Canis lupus A0A5F4BSL9 Uncharacterized protein

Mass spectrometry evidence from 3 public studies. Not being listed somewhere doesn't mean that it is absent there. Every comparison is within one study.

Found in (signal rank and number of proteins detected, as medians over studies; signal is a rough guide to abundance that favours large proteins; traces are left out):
- SI-6 cells (Canis lupus familiaris with Influenza A virus) | rank 510 of 1300 (1 study)
- MDCK cells (Canis lupus familiaris with Influenza A virus) | rank 570 of 1300 (1 study)

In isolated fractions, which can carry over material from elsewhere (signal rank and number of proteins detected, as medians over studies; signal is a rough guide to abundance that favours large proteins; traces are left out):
- cerebrospinal fluid, extracellular vesicles | rank 130 of 1300 (1 study)
- jejunum, mucus | rank 260 of 3500 (1 study)
- proximal colon, mucus | rank 270 of 3200 (1 study)
- duodenum, mucus | rank 280 of 3300 (1 study)
- ileum, mucus | rank 320 of 3100 (1 study)
- cerebrospinal fluid, SEC fraction 4 | rank 240 of 1100 (1 study)
- distal colon, mucus | rank 440 of 3600 (1 study)
- cecum, mucus | rank 400 of 2700 (1 study)

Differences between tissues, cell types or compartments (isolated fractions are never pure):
- SEC fraction 3 vs SEC fraction 4 [pooled cerebrospinal fluid from dogs]: 2.1× higher (n=3)
- SEC fraction 3 vs SEC fraction 5 [pooled cerebrospinal fluid from dogs]: 25× higher (n=3)